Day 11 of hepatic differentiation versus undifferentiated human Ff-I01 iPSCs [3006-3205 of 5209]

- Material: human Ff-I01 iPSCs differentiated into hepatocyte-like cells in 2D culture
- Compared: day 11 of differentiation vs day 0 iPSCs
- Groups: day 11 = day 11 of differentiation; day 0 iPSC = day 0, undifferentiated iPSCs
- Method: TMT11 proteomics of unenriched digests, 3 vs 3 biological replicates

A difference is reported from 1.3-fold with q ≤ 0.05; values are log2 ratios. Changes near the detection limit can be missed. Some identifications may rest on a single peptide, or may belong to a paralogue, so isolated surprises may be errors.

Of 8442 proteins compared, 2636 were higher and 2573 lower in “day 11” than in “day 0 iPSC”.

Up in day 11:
- VAMP3, Vesicle-associated membrane protein 3 [Q15836] [+1.1, 3/3 agree, q=0.002]
- TLE2, Transducin-like enhancer protein 2 [K7EMK7] [+1.1, 2/2 agree, q=0.05]
- PRAF2, PRA1 family protein 2 [O60831] [+1.1, 3/3 agree, q=0.001]
- SRPRA, Signal recognition particle receptor subunit alpha [P08240] [+1.1, 3/3 agree, q=0.0003]
- ZNF512, Zinc finger protein 512 [G3XAG1] [+1.1, 3/3 agree, q=0.0007]
- ATP2B4, Plasma membrane calcium-transporting ATPase 4 [P23634] [+1.1, 3/3 agree, q=0.0004]
- ZNF627, Zinc finger protein 627 [Q7L945] [+1.1, 3/3 agree, q=0.008]
- TMCC1, Transmembrane and coiled-coil domains protein 1 [E9PC87] [+1.1, 3/3 agree, q=0.003]
- TMEM161A, Transmembrane protein 161A [K7EQE7] [+1.1, 3/3 agree, q=0.001]
- PEX16, Peroxisomal membrane protein PEX16 [E9PMM3] [+1.1, 3/3 agree, q=0.02]
- TST, Thiosulfate sulfurtransferase [Q16762] [+1.1, 3/3 agree, q=0.0003]
- PDIA4, Protein disulfide-isomerase A4 [P13667] [+1.1, 3/3 agree, q=0.0003]
- NR2F6, Nuclear receptor subfamily 2 group F member 6 [P10588] [+1.1, 3/3 agree, q=0.0005]
- DHRS7B, Dehydrogenase/reductase SDR family member 7B [Q6IAN0] [+1.1, 3/3 agree, q=0.001]
- MAN1B1, Endoplasmic reticulum mannosyl-oligosaccharide 1,2-alpha-mannosidase [Q9UKM7] [+1.1, 3/3 agree, q=0.0006]
- PPM1L, Protein phosphatase 1L [Q5SGD2] [+1.1, 3/3 agree, q=0.002]
- RGS3, Regulator of G-protein signaling 3 [P49796] [+1.1, 3/3 agree, q=0.006]
- TMEM134, Transmembrane protein 134 [Q9H6X4] [+1.1, 3/3 agree, q=0.006]
- YES1, Non-specific protein-tyrosine kinase [J3QRU1] [+1.1, 3/3 agree, q=0.001]
- OGFOD3, 2-oxoglutarate and iron-dependent oxygenase domain-containing protein 3 [Q6PK18] [+1.1, 3/3 agree, q=0.001]
- HSDL2, Hydroxysteroid dehydrogenase-like protein 2 [Q6YN16] [+1.1, 3/3 agree, q=0.0003]
- GOLGA4, Golgin subfamily A member 4 [Q13439] [+1.1, 3/3 agree, q=0.0002]
- MANBA, Beta-mannosidase [O00462] [+1.1, 3/3 agree, q=0.0003]
- ERBIN, Erbin [Q96RT1] [+1.1, 3/3 agree, q=0.0007]
- DNAJB9, DnaJ homolog subfamily B member 9 [Q9UBS3] [+1.1, 3/3 agree, q=0.01]
- DNAJC5, DnaJ homolog subfamily C member 5 [Q9H3Z4] [+1.1, 3/3 agree, q=0.0005]
- PTPRJ, Receptor-type tyrosine-protein phosphatase eta [Q12913] [+1.1, 3/3 agree, q=0.0008]
- TTC13, Tetratricopeptide repeat protein 13 [Q8NBP0] [+1.1, 3/3 agree, q=0.0008]
- ERICH5, Glutamate-rich protein 5 [Q6P6B1] [+1.1, 3/3 agree, q=0.02]
- SEC63, Translocation protein SEC63 homolog [Q9UGP8] [+1.1, 3/3 agree, q=0.0003]
- GNB2, Guanine nucleotide-binding protein G(I)/G(S)/G(T) subunit beta-2 [P62879] [+1.1, 3/3 agree, q=0.0006]
- STRA6, Stimulated by retinoic acid gene 6 protein homolog [I3NI08] [+1.1, 2/2 agree, q=0.04]
- AMACR, Alpha-methylacyl-CoA racemase [D6RB81] [+1.1, 3/3 agree, q=0.002]
- BCL7C, B-cell CLL/lymphoma 7 protein family member C [I3L1Q2] [+1.1, 3/3 agree, q=0.003]
- SLC25A22, Mitochondrial glutamate carrier 1 [Q9H936] [+1.1, 3/3 agree, q=0.0005]
- PLA2G12A, Group XIIA secretory phospholipase A2 [Q9BZM1] [+1.1, 3/3 agree, q=0.002]
- AKR1D1, Aldo-keto reductase family 1 member D1 [P51857] [+1.1, 3/3 agree, q=0.001]
- PSEN1, Presenilin-1 [P49768] [+1.1, 3/3 agree, q=0.002]
- ADAM17, Disintegrin and metalloproteinase domain-containing protein 17 [P78536] [+1.1, 3/3 agree, q=0.0005]
- TANC1, Protein TANC1 [Q9C0D5] [+1.1, 3/3 agree, q=0.002]
- MTDH, Protein LYRIC [Q86UE4] [+1.1, 3/3 agree, q=0.0007]
- CSPP1, Centrosome and spindle pole-associated protein 1 [Q1MSJ5] [+1.1, 3/3 agree, q=0.02]
- FNDC3A, Fibronectin type-III domain-containing protein 3A [Q9Y2H6] [+1.1, 3/3 agree, q=0.0006]
- SLC38A7, Sodium-coupled neutral amino acid transporter 7 [Q9NVC3] [+1.1, 3/3 agree, q=0.004]
- RAB18, Ras-related protein Rab-18 [Q9NP72] [+1.1, 3/3 agree, q=0.0006]
- H1-2, Histone H1.2 [P16403] [+1.0, 3/3 agree, q=0.009]
- GLS, Glutaminase kidney isoform, mitochondrial [O94925] [+1.0, 3/3 agree, q=0.002]
- DCAF6, DDB1- and CUL4-associated factor 6 [Q58WW2] [+1.0, 2/2 agree, q=0.04]
- BPHL, Serine hydrolase BPHL [Q86WA6] [+1.0, 3/3 agree, q=0.003]
- ZNF362, Zinc finger protein 362 [Q5T0B9] [+1.0, 3/3 agree, q=0.03]
- CLSTN1, Calsyntenin-1 [B4E3Q1] [+1.0, 3/3 agree, q=0.003]
- ALPK3, Alpha-protein kinase 3 [Q96L96] [+1.0, 3/3 agree, q=0.003]
- PBLD, Phenazine biosynthesis-like domain-containing protein [P30039] [+1.0, 3/3 agree, q=0.003]
- TMEM51, Transmembrane protein 51 [Q9NW97] [+1.0, 3/3 agree, q=0.01]
- ORMDL2, ORM1-like protein 2 [Q53FV1] [+1.0, 3/3 agree, q=0.005]
- VAPB, Vesicle-associated membrane protein-associated protein B/C [O95292] [+1.0, 3/3 agree, q=0.0003]
- BTD, Biotinidase [P43251] [+1.0, 3/3 agree, q=0.002]
- ERGIC3, Endoplasmic reticulum-Golgi intermediate compartment protein 3 [H7BXI5] [+1.0, 3/3 agree, q=0.001]
- POR, NADPH--cytochrome P450 reductase [P16435] [+1.0, 3/3 agree, q=0.0003]
- EPHB4, Ephrin type-B receptor 4 [P54760] [+1.0, 3/3 agree, q=0.001]
- CYP20A1, Cytochrome P450 20A1 [E9PHG5] [+1.0, 3/3 agree, q=0.0009]
- BET1, BET1 homolog [H7C1N3] [+1.0, 3/3 agree, q=0.001]
- SELENOF, Selenoprotein F [O60613] [+1.0, 3/3 agree, q=0.0004]
- CLPTM1L, Lipid scramblase CLPTM1L [Q96KA5] [+1.0, 3/3 agree, q=0.0009]
- NR2C2, Nuclear receptor subfamily 2 group C member 2 [P49116] [+1.0, 2/2 agree, q=0.03]
- NUDT19, Acyl-coenzyme A diphosphatase NUDT19 [A8MXV4] [+1.0, 3/3 agree, q=0.001]
- ASGR1, Asialoglycoprotein receptor 1 [P07306] [+1.0, 3/3 agree, q=0.004]
- SLC25A6, ADP/ATP translocase 3 [P12236] [+1.0, 3/3 agree, q=0.0004]
- ZSCAN20, Zinc finger and SCAN domain-containing protein 20 [P17040] [+1.0, 3/3 agree, q=0.01]
- SLC30A6, Zinc transporter 6 [B5MCR8] [+1.0, 3/3 agree, q=0.005]
- SYNGR2, Synaptogyrin-2 [O43760] [+1.0, 3/3 agree, q=0.0009]
- GSC, Homeobox protein goosecoid [P56915] [+1.0, 2/2 agree, q=0.04]
- TMF1, TATA element modulatory factor [P82094] [+1.0, 3/3 agree, q=0.0006]
- C1orf43, Protein C1orf43 [Q9BWL3] [+1.0, 3/3 agree, q=0.007]
- STX4, Syntaxin-4 [Q12846] [+1.0, 3/3 agree, q=0.0005]
- DIPK1B, Divergent protein kinase domain 1B [Q5VUD6] [+1.0, 2/2 agree, q=0.04]
- MTIF2, Translation initiation factor IF-2, mitochondrial [P46199] [+1.0, 3/3 agree, q=0.0006]
- CRTAP, Cartilage-associated protein [O75718] [+1.0, 3/3 agree, q=0.0004]
- PIGT, GPI-anchor transamidase component PIGT [Q969N2] [+1.0, 3/3 agree, q=0.0004]
- ZNF513, Zinc finger protein 513 [Q8N8E2] [+1.0, 2/2 agree, q=0.04]
- ERP29, Endoplasmic reticulum resident protein 29 [P30040] [+1.0, 3/3 agree, q=0.0003]
- MELTF, Melanotransferrin [P08582] [+1.0, 3/3 agree, q=0.002]
- CALCOCO2, Calcium-binding and coiled-coil domain-containing protein 2 [Q13137] [+1.0, 3/3 agree, q=0.007]
- ANXA5, Annexin A5 [P08758] [+1.0, 3/3 agree, q=0.0003]
- RBM47, RNA-binding protein 47 [A0AV96] [+1.0, 3/3 agree, q=0.0003]
- POMK, Protein O-mannose kinase [Q9H5K3] [+1.0, 3/3 agree, q=0.004]
- RCOR1, REST corepressor 1 [Q9UKL0] [+1.0, 3/3 agree, q=0.0005]
- IGF2, Insulin-like growth factor 2 [P01344] [+1.0, 3/3 agree, q=0.02]
- RAB24, Ras-related protein Rab-24 [Q969Q5] [+1.0, 3/3 agree, q=0.0009]
- USE1, Vesicle transport protein USE1 [Q9NZ43] [+1.0, 3/3 agree, q=0.002]
- PLCH1, 1-phosphatidylinositol 4,5-bisphosphate phosphodiesterase eta-1 [Q4KWH8] [+1.0, 3/3 agree, q=0.0007]
- LGR4, Leucine-rich repeat-containing G-protein coupled receptor 4 [Q9BXB1] [+1.0, 3/3 agree, q=0.001]
- PHF20L1, PHD finger protein 20-like protein 1 [F8W9L8] [+1.0, 3/3 agree, q=0.002]
- SLC39A11, Zinc transporter ZIP11 [J3QLB2] [+1.0, 3/3 agree, q=0.002]
- DAD1, Dolichyl-diphosphooligosaccharide--protein glycosyltransferase subunit DAD1 [F5GXX5] [+1.0, 3/3 agree, q=0.0006]
- BASP1, Brain acid soluble protein 1 [P80723] [+1.0, 3/3 agree, q=0.01]
- SLC38A9, Sodium-coupled neutral amino acid transporter 9 [E7ESU6] [+1.0, 3/3 agree, q=0.003]
- BNIP1, Vesicle transport protein SEC20 [Q12981] [+1.0, 3/3 agree, q=0.0007]
- RAP2B, Ras-related protein Rap-2b [P61225] [+1.0, 3/3 agree, q=0.0003]
- HMGCR, 3-hydroxy-3-methylglutaryl-coenzyme A reductase [P04035] [+1.0, 3/3 agree, q=0.02]

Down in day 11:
- CHURC1, Protein Churchill [Q8WUH1] [-0.9, 3/3 agree, q=0.008]
- TARBP2, RISC-loading complex subunit TARBP2 [Q15633] [-0.9, 3/3 agree, q=0.003]
- TDRKH, Tudor and KH domain-containing protein [Q5SZR4] [-0.9, 3/3 agree, q=0.001]
- NFKBIB, NF-kappa-B inhibitor beta [I3L4X3] [-0.9, 3/3 agree, q=0.007]
- SOD1, Superoxide dismutase [Cu-Zn] [P00441] [-0.9, 3/3 agree, q=0.002]
- DYNC1LI1, Cytoplasmic dynein 1 light intermediate chain 1 [Q9Y6G9] [-0.9, 3/3 agree, q=0.0004]
- NCAPD3, Condensin-2 complex subunit D3 [P42695] [-0.9, 3/3 agree, q=0.008]
- PTPN12, Tyrosine-protein phosphatase non-receptor type 12 [Q05209] [-0.9, 3/3 agree, q=0.002]
- ALDH16A1, Aldehyde dehydrogenase family 16 member A1 [Q8IZ83] [-0.9, 3/3 agree, q=0.0004]
- POLR2H, DNA-directed RNA polymerases I, II, and III subunit RPABC3 [C9JLU1] [-0.9, 3/3 agree, q=0.0005]
- YTHDC2, 3'-5' RNA helicase YTHDC2 [Q9H6S0] [-0.9, 3/3 agree, q=0.004]
- SH3BP1, SH3 domain-binding protein 1 [Q9Y3L3] [-0.9, 3/3 agree, q=0.002]
- NOP53, Ribosome biogenesis protein NOP53 [Q9NZM5] [-0.9, 3/3 agree, q=0.002]
- IDI1, Isopentenyl-diphosphate Delta-isomerase 1 [Q13907] [-0.9, 3/3 agree, q=0.0004]
- ZDHHC14, Palmitoyltransferase ZDHHC14 [Q8IZN3] [-0.9, 3/3 agree, q=0.04]
- PPP2R2A, Serine/threonine-protein phosphatase 2A 55 kDa regulatory subunit B alpha isoform [P63151] [-0.9, 3/3 agree, q=0.0006]
- NAA16, N-alpha-acetyltransferase 16, NatA auxiliary subunit [Q6N069] [-0.9, 3/3 agree, q=0.009]
- TRIR, Telomerase RNA component interacting RNase [Q9BQ61] [-0.9, 3/3 agree, q=0.001]
- PIK3R4, Phosphoinositide 3-kinase regulatory subunit 4 [Q99570] [-0.9, 3/3 agree, q=0.0007]
- TRIP6, Thyroid receptor-interacting protein 6 [Q15654] [-0.9, 3/3 agree, q=0.0009]
- ETNK1, Ethanolamine kinase 1 [H0YH69] [-0.9, 3/3 agree, q=0.002]
- PPP4R3B, Serine/threonine-protein phosphatase 4 regulatory subunit 3B [Q5MIZ7] [-0.9, 3/3 agree, q=0.002]
- EIF3G, Eukaryotic translation initiation factor 3 subunit G [O75821] [-0.9, 3/3 agree, q=0.0006]
- MAP4K2, Mitogen-activated protein kinase kinase kinase kinase 2 [Q12851] [-0.9, 3/3 agree, q=0.04]
- RCHY1, RING finger and CHY zinc finger domain-containing protein 1 [Q96PM5] [-0.9, 3/3 agree, q=0.005]
- RAB13, Ras-related protein Rab-13 [P51153] [-0.9, 3/3 agree, q=0.002]
- SPRYD4, SPRY domain-containing protein 4 [Q8WW59] [-0.9, 3/3 agree, q=0.001]
- TBC1D7, TBC1 domain family member 7 [Q9P0N9] [-0.9, 3/3 agree, q=0.009]
- CDC37L1, Hsp90 co-chaperone Cdc37-like 1 [B1AL69] [-0.9, 3/3 agree, q=0.005]
- CUL4A, Cullin-4A [Q13619] [-0.9, 3/3 agree, q=0.0006]
- USP8, Ubiquitin carboxyl-terminal hydrolase 8 [P40818] [-0.9, 3/3 agree, q=0.002]
- PLXND1, Plexin-D1 [Q9Y4D7] [-0.9, 3/3 agree, q=0.03]
- HEATR3, HEAT repeat-containing protein 3 [Q7Z4Q2] [-0.9, 3/3 agree, q=0.001]
- AAMDC, Mth938 domain-containing protein [Q9H7C9] [-0.9, 3/3 agree, q=0.002]
- THOC3, THO complex subunit 3 [Q96J01] [-0.9, 3/3 agree, q=0.002]
- AHCYL1, S-adenosylhomocysteine hydrolase-like protein 1 [O43865] [-0.9, 3/3 agree, q=0.0004]
- RPS17, Small ribosomal subunit protein eS17 [P08708] [-0.9, 3/3 agree, q=0.009]
- COPS6, COP9 signalosome complex subunit 6 [E7EM64] [-0.9, 3/3 agree, q=0.003]
- CNBP, CCHC-type zinc finger nucleic acid binding protein [P62633] [-0.9, 3/3 agree, q=0.002]
- RABGGTB, Geranylgeranyl transferase type-2 subunit beta [Q5T4U8] [-0.9, 3/3 agree, q=0.001]
- IFT140, Intraflagellar transport protein 140 homolog [Q96RY7] [-0.9, 3/3 agree, q=0.004]
- CIAO1, Probable cytosolic iron-sulfur protein assembly protein CIAO1 [O76071] [-0.9, 3/3 agree, q=0.0006]
- DYNC2I2, Cytoplasmic dynein 2 intermediate chain 2 [Q96EX3] [-0.9, 3/3 agree, q=0.004]
- MT-ND1, NADH-ubiquinone oxidoreductase chain 1 [P03886] [-0.9, 3/3 agree, q=0.03]
- WWP2, NEDD4-like E3 ubiquitin-protein ligase WWP2 [O00308] [-0.9, 3/3 agree, q=0.002]
- ALMS1, Alstrom syndrome protein 1 [B8ZZJ3] [-0.9, 3/3 agree, q=0.01]
- JMJD8, JmjC domain-containing protein 8 [H3BMF2] [-0.9, 3/3 agree, q=0.01]
- TRAPPC12, Trafficking protein particle complex subunit 12 [Q8WVT3] [-0.9, 3/3 agree, q=0.0009]
- PPM1D, Protein phosphatase 1D [O15297] [-0.9, 3/3 agree, q=0.04]
- NEDD8-MDP1, Magnesium-dependent phosphatase 1 [E9PL57] [-0.9, 3/3 agree, q=0.003]
- MAP7, Ensconsin [Q14244] [-0.9, 3/3 agree, q=0.0009]
- FOCAD, Focadhesin [Q5VW36] [-0.9, 3/3 agree, q=0.001]
- CRKL, Crk-like protein [P46109] [-0.9, 3/3 agree, q=0.002]
- IFT70A, Intraflagellar transport protein 70A [Q86WT1] [-0.9, 3/3 agree, q=0.009]
- TTC5, Tetratricopeptide repeat protein 5 [Q8N0Z6] [-0.9, 3/3 agree, q=0.005]
- C1QBP, Complement component 1 Q subcomponent-binding protein, mitochondrial [Q07021] [-0.9, 3/3 agree, q=0.002]
- SARS1, Serine--tRNA ligase, cytoplasmic [P49591] [-0.9, 3/3 agree, q=0.002]
- DNAJA1, DnaJ homolog subfamily A member 1 [P31689] [-0.9, 3/3 agree, q=0.0009]
- EIF4E, Eukaryotic translation initiation factor 4E [P06730] [-0.9, 3/3 agree, q=0.0004]
- ISOC1, Isochorismatase domain-containing protein 1 [Q96CN7] [-0.9, 3/3 agree, q=0.002]
- CCT3, T-complex protein 1 subunit gamma [P49368] [-0.9, 3/3 agree, q=0.0006]
- HTT, Huntingtin [P42858] [-0.9, 3/3 agree, q=0.0007]
- EIF4H, Eukaryotic translation initiation factor 4H [Q15056] [-0.9, 3/3 agree, q=0.0007]
- PALLD, Palladin [Q8WX93] [-0.9, 3/3 agree, q=0.002]
- G3BP1, Ras GTPase-activating protein-binding protein 1 [Q13283] [-0.9, 3/3 agree, q=0.0004]
- ST13, Hsc70-interacting protein [P50502] [-0.9, 3/3 agree, q=0.002]
- KBTBD2, Kelch repeat and BTB domain-containing protein 2 [Q8IY47] [-0.9, 3/3 agree, q=0.02]
- TNPO1, Transportin-1 [Q92973] [-0.9, 3/3 agree, q=0.0006]
- PLS1, Plastin-1 [Q14651] [-0.9, 3/3 agree, q=0.02]
- ZHX2, Zinc fingers and homeoboxes protein 2 [Q9Y6X8] [-0.9, 3/3 agree, q=0.002]
- FBXO7, F-box only protein 7 [Q9Y3I1] [-0.9, 3/3 agree, q=0.004]
- PIN4, Peptidyl-prolyl cis-trans isomerase NIMA-interacting 4 [Q9Y237] [-0.9, 3/3 agree, q=0.003]
- TRAPPC6A, Trafficking protein particle complex subunit 6A [O75865] [-0.9, 3/3 agree, q=0.01]
- RTN4IP1, NAD(P)H oxidoreductase RTN4IP1, mitochondrial [Q8WWV3] [-0.9, 3/3 agree, q=0.0007]
- NSFL1C, NSFL1 cofactor p47 [J3QK90] [-0.9, 3/3 agree, q=0.001]
- FAM193A, Protein FAM193A [P78312] [-0.9, 3/3 agree, q=0.004]
- POLL, DNA polymerase lambda [Q5JQP8] [-0.9, 3/3 agree, q=0.006]
- CDC34, Ubiquitin-conjugating enzyme E2 R1 [P49427] [-0.9, 3/3 agree, q=0.002]
- MTFMT, Methionyl-tRNA formyltransferase, mitochondrial [Q96DP5] [-0.9, 3/3 agree, q=0.002]
- ZNF451, Zinc finger protein 451 [E9PH99] [-0.9, 3/3 agree, q=0.001]
- XIAP, E3 ubiquitin-protein ligase XIAP [P98170] [-0.9, 3/3 agree, q=0.004]
- RCBTB1, RCC1 and BTB domain-containing protein 1 [Q8NDN9] [-0.8, 2/2 agree, q=0.03]
- EIF4EBP2, Eukaryotic translation initiation factor 4E-binding protein 2 [Q13542] [-0.8, 3/3 agree, q=0.003]
- PLAA, Phospholipase A-2-activating protein [Q9Y263] [-0.8, 3/3 agree, q=0.0009]
- NPRL3, Nitrogen permease regulator 3-like protein [A8MVF6] [-0.8, 2/2 agree, q=0.03]
- PFDN5, Prefoldin subunit 5 [Q99471] [-0.8, 3/3 agree, q=0.0008]
- CLMN, Calmin [Q96JQ2] [-0.8, 3/3 agree, q=0.02]
- CHM, Rab proteins geranylgeranyltransferase component A 1 [B4DRL9] [-0.8, 3/3 agree, q=0.005]
- COMMD4, COMM domain-containing protein 4 [H3BM91] [-0.8, 3/3 agree, q=0.004]
- FAM118B, Protein FAM118B [E9PMJ2] [-0.8, 3/3 agree, q=0.002]
- AP4B1, AP-4 complex subunit beta-1 [Q9Y6B7] [-0.8, 3/3 agree, q=0.02]
- CXADR, Coxsackievirus and adenovirus receptor [P78310] [-0.8, 3/3 agree, q=0.001]
- EP300, Histone acetyltransferase p300 [Q09472] [-0.8, 3/3 agree, q=0.001]
- USP32, Ubiquitin carboxyl-terminal hydrolase 32 [Q8NFA0] [-0.8, 3/3 agree, q=0.04]
- ZNF574, Zinc finger protein 574 [Q6ZN55] [-0.8, 3/3 agree, q=0.01]
- NEFL, Neurofilament light polypeptide [P07196] [-0.8, 3/3 agree, q=0.01]
- UCK1, Uridine-cytidine kinase 1 [Q9HA47] [-0.8, 3/3 agree, q=0.007]
- FLCN, Folliculin [Q8NFG4] [-0.8, 3/3 agree, q=0.01]
- YBX1, Y-box-binding protein 1 [P67809] [-0.8, 3/3 agree, q=0.002]
- NUDCD3, NudC domain-containing protein 3 [Q8IVD9] [-0.8, 3/3 agree, q=0.002]